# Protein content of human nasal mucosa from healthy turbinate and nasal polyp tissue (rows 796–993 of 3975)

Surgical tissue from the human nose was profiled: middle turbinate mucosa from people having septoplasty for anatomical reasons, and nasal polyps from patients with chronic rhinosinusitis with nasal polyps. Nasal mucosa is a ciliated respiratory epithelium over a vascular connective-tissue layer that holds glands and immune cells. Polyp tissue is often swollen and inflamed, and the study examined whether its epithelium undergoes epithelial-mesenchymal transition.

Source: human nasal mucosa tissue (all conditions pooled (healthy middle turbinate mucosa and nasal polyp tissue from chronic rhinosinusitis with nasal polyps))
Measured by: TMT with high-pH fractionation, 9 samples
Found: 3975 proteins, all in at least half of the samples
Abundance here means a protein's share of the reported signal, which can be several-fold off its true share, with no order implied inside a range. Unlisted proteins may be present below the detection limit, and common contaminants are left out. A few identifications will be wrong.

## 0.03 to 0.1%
ACADS
AK2
ATP5ME
C1R
C9
CA2
CES1
DOCK7
DYSF
EEF1D
EFEMP1
EIF5A
EML2
EPPK1
EPX
FAHD2A
FUBP1
GBA1
GNA13
GSTA1
HBD
HMGCL
HRG
IGHG4
IGKC
IRAG1
MARS1
MTDH
NAA15
NCLN
PDGFRB
PPP5C
PTPN23
RAB8A
RPS13
RPS28
RPS6KA3
SKIC2
SLPI
STAT5A
STT3B
SUPT16H
SYNM
TOMM70

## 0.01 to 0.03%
A1BG
ABHD10
ACOT1
ADA2
ADD3
AHCYL1
AHSG
AKR1B1
ALCAM
AMBP
ANP32B
AOX1
AP3D1
APOL2
ARF5
ARHGAP1
ARHGAP18
ATL3
ATM
BDH2
C1S
C6
C8A
CAPNS1
CD163
CLTA
COL5A2
CORO1C
CPPED1
CRYM
CSE1L
CYB5R1
CYB5R2
DBT
DDX3X
DDX6
DLAT
DNAJA2
DOCK1
DPT
ECHS1
EIF3F
EIF4A3
EPS15
ERAP1
ETF1
EXOC3
FAM120A
FCGBP
FERMT3
FKBP5
FSCN1
FTH1
FUBP3
GARS1
GGT5
GIMAP8
GUSB
H1-0
H1-5
HLA-DRA
HSDL2
HTT
ITGAV
IVD
LETM1
LMO7
LONP1
LPP
LRRFIP1
MAP2K3
MIA2
MLEC
MRE11
MTA2
MTREX
MYO1F
NCK1
NOP56
NSFL1C
NUCB2
NUP98
OLA1
OLFML1
P0DOX3 Immunoglobulin delta heavy chain
PACS1
PAPSS2
PDHB
PDLIM1
PDLIM5
PECAM1
PGD
PGRMC2
PLRG1
PLS1
PRKAR2A
PSMA3
PSMA7
PSMB2
PSMD12
PSMD3
PYGL
RAB14
RAB2A
RAB3GAP2
RBBP4
RDH14
RECQL
RFTN1
RPA1
RPL12
RPL13A
RPL18
RPL23
RPL27A
RPL6
RPLP0
RPS18
RPS24
RPS9
RRAS2
RTCB
RTN4
SCARB2
SCIN
SEC11C
SERPINA6
SH3PXD2B
SHMT2
SLC25A1
SLK
SMARCA2
SMCHD1
SNRPD2
SOD1
SORBS3
SP100
SRI
STAB1
STXBP2
SULT1A1
SYNCRIP
TACC1
TCOF1
THYN1
TIMM44
TJP2
TLN2
TNPO1
TOP1
USP9X
VAPA
VDAC3
WDR11